# Peptidyl-prolyl cis-trans isomerase 4 (cyn-4) in Caenorhabditis elegans

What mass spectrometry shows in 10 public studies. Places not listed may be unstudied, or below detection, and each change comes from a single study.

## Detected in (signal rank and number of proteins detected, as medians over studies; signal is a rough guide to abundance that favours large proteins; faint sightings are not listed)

embryo  no. 1200 of 1900 (1 study)
whole organism  no. 2300 of 5200 (2 studies, 2200 to 2500)
whole animal  no. 2600 of 5000 (3 studies, 2400 to 2900)
young adult  no. 3400 of 5400 (1 study)
L4 larva  no. 4100 of 6000 (1 study)

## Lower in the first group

soluble fraction of lysate from non-synchronized hsp-17 deletion Caenorhabditis elegans heated at 37 °C; added Hsp17 vs no added chaperone: 2.2× (n=4)

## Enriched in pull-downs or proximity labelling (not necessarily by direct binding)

streptavidin pull-downs of biotinylated proteins from whole Caenorhabditis elegans animals; DAF-16::TurboID pull-down in daf-2(e1370) vs control line pull-down: 42× (n=3)